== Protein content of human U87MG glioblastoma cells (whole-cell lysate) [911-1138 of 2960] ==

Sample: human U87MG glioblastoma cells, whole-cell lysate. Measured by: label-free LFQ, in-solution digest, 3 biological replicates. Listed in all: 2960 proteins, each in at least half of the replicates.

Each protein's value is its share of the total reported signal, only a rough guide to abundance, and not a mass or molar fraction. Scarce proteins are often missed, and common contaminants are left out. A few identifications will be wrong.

Small ribosomal subunit protein eS26 (RPS26/RPS26P11): 0.012%; Sorting nexin-5 (SNX5): 0.012%; Hepatocyte growth factor-regulated tyrosine kinase substrate (HGS): 0.012%; Vesicle-associated membrane protein 3 (VAMP3): 0.012%; Syntaxin-7 (STX7): 0.012%; 28S rRNA (cytosine(4447)-C(5))-methyltransferase (NOP2): 0.012%; COP9 signalosome complex subunit 2 (COPS2): 0.012%, found in 2 of 3; Phosphatidylinositol 4-kinase type 2-alpha (PI4K2A): 0.012%, found in 2 of 3; Signal recognition particle subunit SRP72 (SRP72): 0.012%.
2,4-dienoyl-CoA reductase [(3E)-enoyl-CoA-producing], mitochondrial (DECR1): 0.012%, found in 2 of 3; DNA topoisomerase 1 (TOP1): 0.012%; Serine-threonine kinase receptor-associated protein (STRAP): 0.012%; N-alpha-acetyltransferase 15, NatA auxiliary subunit (NAA15): 0.012%; AP-3 complex subunit delta-1 (AP3D1): 0.012%, found in 2 of 3; Hypoxanthine-guanine phosphoribosyltransferase (HPRT1): 0.012%; Inverted formin-2 (INF2): 0.012%; Sterol-4-alpha-carboxylate 3-dehydrogenase, decarboxylating (NSDHL): 0.012%, found in 2 of 3; Protein SEC13 homolog (SEC13): 0.012%.
Integrin alpha-V (ITGAV): 0.012%, found in 2 of 3; RNA transcription, translation and transport factor protein (RTRAF): 0.012%; COP9 signalosome complex subunit 4 (COPS4): 0.012%; Mitochondrial import receptor subunit TOM22 homolog (TOMM22): 0.012%; Protein FMC1 homolog (FMC1/LUC7L2): 0.012%, found in 2 of 3; Flotillin-2 (FLOT2): 0.012%; Heat shock protein 75 kDa, mitochondrial (TRAP1): 0.012%; Neuropilin-1 (NRP1): 0.012%, found in 2 of 3; Eukaryotic translation initiation factor 5B (EIF5B): 0.012%, found in 2 of 3.
Ubiquitin/ISG15-conjugating enzyme E2 L6 (UBE2L6): 0.012%, found in 2 of 3; Sorting nexin-1 (SNX1): 0.012%; C-Jun-amino-terminal kinase-interacting protein 4 (SPAG9): 0.012%; Serine/arginine-rich splicing factor 7 (SRSF7): 0.012%; NHP2-like protein 1 (SNU13): 0.012%; Coatomer subunit delta (ARCN1): 0.012%; Histone H2A.V (H2AZ2/H2AZ1): 0.012%, found in 2 of 3; Large ribosomal subunit protein eL33 (RPL35A): 0.012%; Large ribosomal subunit protein eL32 (RPL32): 0.012%, found in 2 of 3.
Protein lin-7 homolog C (LIN7C): 0.012%; Proteasome adapter and scaffold protein ECM29 (ECPAS): 0.012%, found in 2 of 3; Acetyl-CoA carboxylase 1 (ACACA): 0.012%, found in 2 of 3; Proteasome subunit beta type-3 (PSMB3): 0.012%; Prostaglandin E synthase (PTGES): 0.012%, found in 2 of 3; Enhancer of mRNA-decapping protein 4 (EDC4): 0.012%; ATP-binding cassette sub-family E member 1 (ABCE1): 0.012%; Metalloreductase STEAP3 (STEAP3): 0.011%, found in 2 of 3; Beta-hexosaminidase subunit beta (HEXB): 0.011%.
2-hydroxyacyl-CoA lyase 2 (ILVBL): 0.011%, found in 2 of 3; SEC23-interacting protein (SEC23IP): 0.011%; Ornithine aminotransferase, mitochondrial (OAT): 0.011%; Signal recognition particle receptor subunit beta (SRPRB): 0.011%; 26S proteasome non-ATPase regulatory subunit 8 (PSMD8): 0.011%; Protein FAM136A (FAM136A): 0.011%; NADH dehydrogenase [ubiquinone] 1 alpha subcomplex subunit 10, mitochondrial (NDUFA10): 0.011%, found in 2 of 3; Reticulon-3 (RTN3): 0.011%, found in 2 of 3; Transportin-1 (TNPO1): 0.011%, found in 2 of 3.
Alpha-2-macroglobulin receptor-associated protein (LRPAP1): 0.011%; OCIA domain-containing protein 1 (OCIAD1): 0.011%; Mitogen-activated protein kinase 3 (MAPK3): 0.011%; Eukaryotic translation initiation factor 2A (EIF2A): 0.011%; Peptidyl-tRNA hydrolase 2, mitochondrial (PTRH2): 0.011%, found in 2 of 3; Prefoldin subunit 3 (VBP1): 0.011%; Acetyl-CoA acetyltransferase, cytosolic (ACAT2): 0.011%, found in 2 of 3; Paxillin (PXN): 0.011%; Elongin-C (ELOC): 0.011%.
Large ribosomal subunit protein bL17m (MRPL17): 0.011%, found in 2 of 3; CD9 antigen (CD9): 0.011%, found in 2 of 3; Malectin (MLEC): 0.011%; Pyruvate dehydrogenase E1 component subunit alpha, somatic form, mitochondrial (PDHA1): 0.011%, found in 2 of 3; Metal cation symporter ZIP14 (SLC39A14): 0.011%, found in 2 of 3; Ubiquitin carboxyl-terminal hydrolase 14 (USP14): 0.011%; CCR4-NOT transcription complex subunit 1 (CNOT1): 0.011%, found in 2 of 3; Protein phosphatase 1 regulatory subunit 14B (PPP1R14B): 0.011%; Protein VAC14 homolog (VAC14): 0.011%, found in 2 of 3.
Eukaryotic initiation factor 4A-III (EIF4A3): 0.011%; Adipocyte plasma membrane-associated protein (APMAP): 0.011%, found in 2 of 3; Pre-mRNA-processing-splicing factor 8 (PRPF8): 0.011%; Large ribosomal subunit protein eL34 (RPL34): 0.011%; Endoplasmic reticulum aminopeptidase 1 (ERAP1): 0.011%, found in 2 of 3; Tropomyosin alpha-1 chain (TPM1): 0.011%; Peptidyl-prolyl cis-trans isomerase FKBP10 (FKBP10): 0.011%; FAS-associated factor 2 (FAF2): 0.011%, found in 2 of 3; S-phase kinase-associated protein 1 (SKP1): 0.011%.
ER membrane protein complex subunit 1 (EMC1): 0.011%, found in 2 of 3; GTP:AMP phosphotransferase AK3, mitochondrial (AK3): 0.011%; Isochorismatase domain-containing protein 2 (ISOC2): 0.011%, found in 2 of 3; Ubiquitin-like modifier-activating enzyme 6 (UBA6): 0.011%, found in 2 of 3; Collagen alpha-1(VI) chain (COL6A1): 0.011%, found in 2 of 3; ADP-sugar pyrophosphatase (NUDT5): 0.011%; Eukaryotic translation initiation factor 3 subunit J (EIF3J): 0.011%; Argininosuccinate synthase (ASS1): 0.011%; Eukaryotic translation initiation factor 3 subunit H (EIF3H): 0.011%.
Eukaryotic translation initiation factor 4E (EIF4E): 0.011%; Carbonyl reductase [NADPH] 3 (CBR3): 0.011%; Kinesin light chain 2 (KLC2): 0.011%; Ras-related C3 botulinum toxin substrate 2 (RAC2): 0.011%; Vesicle-associated membrane protein-associated protein B/C (VAPB): 0.011%; Calcium load-activated calcium channel (TMCO1): 0.011%, found in 2 of 3; Lactoylglutathione lyase (GLO1): 0.011%; Serine/threonine-protein phosphatase 2A activator (PTPA): 0.011%, found in 2 of 3; Small nuclear ribonucleoprotein E (SNRPE): 0.011%.
Golgin subfamily B member 1 (GOLGB1): 0.011%; Cytoplasmic dynein 1 light intermediate chain 2 (DYNC1LI2): 0.011%; Signal recognition particle receptor subunit alpha (SRPRA): 0.011%, found in 2 of 3; Glia-derived nexin (SERPINE2): 0.011%; Cell division control protein 42 homolog (CDC42): 0.01%; RNA-binding protein FXR1 (FXR1): 0.01%; COP9 signalosome complex subunit 8 (COPS8): 0.01%; Ras-related protein Rab-18 (RAB18): 0.01%; Thyroid hormone receptor-associated protein 3 (THRAP3): 0.01%.
Eukaryotic translation initiation factor 1 (EIF1): 0.01%; Tripeptidyl-peptidase 2 (TPP2): 0.01%, found in 2 of 3; Translocon-associated protein subunit alpha (SSR1): 0.01%; Mannose-1-phosphate guanylyltransferase regulatory subunit alpha (GMPPA): 0.01%; Guanine nucleotide-binding protein G(i) subunit alpha-3 (GNAI3): 0.01%; Isoleucine--tRNA ligase, mitochondrial (IARS2): 0.01%; Far upstream element-binding protein 3 (FUBP3): 0.01%, found in 2 of 3; AH receptor-interacting protein (AIP): 0.01%; WASH complex subunit 2A (WASHC2A): 0.01%.
Regulator of nonsense transcripts 1 (UPF1): 0.01%; Discoidin domain-containing receptor 2 (DDR2): 0.01%, found in 2 of 3; Splicing factor 3B subunit 1 (SF3B1): 0.01%; Lysosomal acid glucosylceramidase (GBA1): 0.01%; DnaJ homolog subfamily A member 1 (DNAJA1): 0.01%, found in 2 of 3; S-adenosylmethionine synthase isoform type-2 (MAT2A): 0.01%; U1 small nuclear ribonucleoprotein A (SNRPA): 0.01%; Aldehyde dehydrogenase, mitochondrial (ALDH2): 0.01%, found in 2 of 3; RNA-binding protein 3 (RBM3): 0.01%.
Caveolin-1 (CAV1): 0.01%; Ataxin-2-like protein (ATXN2L): 0.01%; eIF5-mimic protein 2 (BZW1): 0.01%; Actin-related protein 2/3 complex subunit 1A (ARPC1A): 0.01%, found in 2 of 3; MYG1 exonuclease (MYG1): 0.01%; Tubulin alpha-1C chain (TUBA1C): 0.01%; BH3-interacting domain death agonist (BID): 0.01%; NADH dehydrogenase [ubiquinone] flavoprotein 1, mitochondrial (NDUFV1): 0.01%, found in 2 of 3; Xaa-Pro aminopeptidase 1 (XPNPEP1): 0.01%.
Vacuolar protein sorting-associated protein 26A (VPS26A): 0.01%; Rap1 GTPase-GDP dissociation stimulator 1 (RAP1GDS1): 0.01%, found in 2 of 3; TAR DNA-binding protein 43 (TARDBP): 0.01%; Isocitrate dehydrogenase [NADP], mitochondrial (IDH2): 0.01%; Importin-4 (IPO4): 0.01%; Stomatin (STOM): 0.01%, found in 2 of 3; TIR domain-containing adapter molecule 2 (TICAM2/TMED7): 0.0099%; 3-beta-hydroxysteroid-Delta(8),Delta(7)-isomerase (EBP): 0.0099%, found in 2 of 3; 26S proteasome non-ATPase regulatory subunit 12 (PSMD12): 0.0099%.
NADH dehydrogenase [ubiquinone] iron-sulfur protein 8, mitochondrial (NDUFS8): 0.0099%; PALM2-AKAP2 fusion protein (PALM2AKAP2): 0.0099%; Jupiter microtubule associated homolog 1 (JPT1): 0.0098%; GMP synthase [glutamine-hydrolyzing] (GMPS): 0.0098%, found in 2 of 3; Malignant T-cell-amplified sequence 1 (MCTS1): 0.0098%, found in 2 of 3; B-cell receptor-associated protein 31 (BCAP31): 0.0098%, found in 2 of 3; Ribosomal protein eL22-like (RPL22L1): 0.0098%; Astrocytic phosphoprotein PEA-15 (PEA15): 0.0098%, found in 2 of 3; Serum paraoxonase/arylesterase 2 (PON2): 0.0097%, found in 2 of 3.
Thioredoxin-like protein 1 (TXNL1): 0.0097%; Tubulin-specific chaperone E (TBCE): 0.0097%, found in 2 of 3; DDRGK domain-containing protein 1 (DDRGK1): 0.0097%; Nucleolar RNA helicase 2 (DDX21): 0.0097%; 3-ketoacyl-CoA thiolase, peroxisomal (ACAA1): 0.0097%, found in 2 of 3; Nestin (NES): 0.0097%; Glycylpeptide N-tetradecanoyltransferase 1 (NMT1): 0.0096%; U6 snRNA-associated Sm-like protein LSm3 (LSM3): 0.0096%; Ribose-phosphate pyrophosphokinase 1 (PRPS1): 0.0096%, found in 2 of 3.
Splicing factor 3A subunit 1 (SF3A1): 0.0096%; Flotillin-1 (FLOT1): 0.0095%; Ras-related protein Ral-A (RALA): 0.0095%, found in 2 of 3; U1 small nuclear ribonucleoprotein 70 kDa (SNRNP70): 0.0095%; Nucleoprotein TPR (TPR): 0.0095%; Secretory carrier-associated membrane protein 3 (SCAMP3): 0.0094%; Proteasome subunit beta type-4 (PSMB4): 0.0094%; Multifunctional methyltransferase subunit TRM112-like protein (TRMT112): 0.0094%; Clathrin interactor 1 (CLINT1): 0.0094%.
Serine protease HTRA1 (HTRA1): 0.0093%; Tropomodulin-3 (TMOD3): 0.0093%; Protein transport protein Sec61 subunit alpha isoform 1 (SEC61A1): 0.0093%, found in 2 of 3; PRA1 family protein 3 (ARL6IP5): 0.0093%; 5'-3' exonuclease PLD3 (PLD3): 0.0093%; FMR1-interacting protein NUFIP2 (NUFIP2): 0.0093%; Small ribosomal subunit protein uS19 (RPS15): 0.0092%, found in 2 of 3; Constitutive coactivator of PPAR-gamma-like protein 1 (FAM120A): 0.0092%; Regulation of nuclear pre-mRNA domain-containing protein 1B (RPRD1B): 0.0092%.
Alpha-endosulfine (ENSA): 0.0092%; Serine/threonine-protein phosphatase 2A 55 kDa regulatory subunit B alpha isoform (PPP2R2A): 0.0092%; Tubulin-folding cofactor B (TBCB): 0.0091%; COMM domain-containing protein 9 (COMMD9): 0.0091%, found in 2 of 3; Protein transport protein Sec23B (SEC23B): 0.0091%, found in 2 of 3; Splicing factor U2AF 65 kDa subunit (U2AF2): 0.0091%; Golgin subfamily A member 2 (GOLGA2): 0.0091%; Protein arginine N-methyltransferase 1 (PRMT1): 0.0091%; Pyrroline-5-carboxylate reductase 2 (PYCR2): 0.0091%, found in 2 of 3.
Helicase MOV-10 (MOV10): 0.009%, found in 2 of 3; Ubiquitin carboxyl-terminal hydrolase 7 (USP7): 0.009%, found in 2 of 3; Atlastin-3 (ATL3): 0.009%, found in 2 of 3; 4-trimethylaminobutyraldehyde dehydrogenase (ALDH9A1): 0.009%, found in 2 of 3; DNA fragmentation factor subunit alpha (DFFA): 0.009%; Synaptosomal-associated protein 23 (SNAP23): 0.009%; Proline-, glutamic acid- and leucine-rich protein 1 (PELP1): 0.009%, found in 2 of 3; sn-1-specific diacylglycerol lipase ABHD11 (ABHD11): 0.009%, found in 2 of 3; Adapter SH3BGRL (SH3BGRL): 0.009%.
Large proline-rich protein BAG6 (BAG6): 0.009%; Heterogeneous nuclear ribonucleoprotein A0 (HNRNPA0): 0.009%; Endothelial differentiation-related factor 1 (EDF1): 0.0089%; Cytochrome b-c1 complex subunit 6, mitochondrial (UQCRH): 0.0089%; Dynamin-like GTPase OPA1, mitochondrial (OPA1): 0.0089%; Importin subunit alpha-1 (KPNA2): 0.0089%, found in 2 of 3; Active breakpoint cluster region-related protein (ABR): 0.0089%, found in 2 of 3; Microtubule-actin cross-linking factor 1, isoforms 1/2/3/4/5 (MACF1): 0.0089%; ERO1-like protein alpha (ERO1A): 0.0088%.
Adapter molecule crk (CRK): 0.0088%; Deoxyribonuclease-2-alpha (DNASE2): 0.0088%; Glutamine--fructose-6-phosphate aminotransferase [isomerizing] 2 (GFPT2): 0.0088%; Interferon-inducible double-stranded RNA-dependent protein kinase activator A (PRKRA): 0.0088%, found in 2 of 3; Signal peptide peptidase (HM13): 0.0087%, found in 2 of 3; Guanylate kinase (GUK1): 0.0087%; Coiled-coil domain-containing protein 6 (CCDC6): 0.0087%; Ankycorbin (RAI14): 0.0087%; Carnitine O-palmitoyltransferase 1, liver isoform (CPT1A): 0.0087%.
Plasminogen activator inhibitor 1 (SERPINE1): 0.0086%; Density-regulated protein (DENR): 0.0086%; Dolichol-phosphate mannosyltransferase subunit 1 (DPM1): 0.0086%, found in 2 of 3; E3 ubiquitin/ISG15 ligase TRIM25 (TRIM25): 0.0086%; Succinyl-CoA:3-ketoacid coenzyme A transferase 1, mitochondrial (OXCT1): 0.0085%; Protein C10 (C12orf57): 0.0085%; Transportin-3 (TNPO3): 0.0085%, found in 2 of 3; Heme-binding protein 1 (HEBP1): 0.0085%; Eukaryotic translation initiation factor 3 subunit K (EIF3K): 0.0084%, found in 2 of 3.
N-acetylneuraminate-9-phosphate synthase (NANS): 0.0084%; TP53-binding protein 1 (TP53BP1): 0.0084%; Inositol monophosphatase 1 (IMPA1): 0.0084%.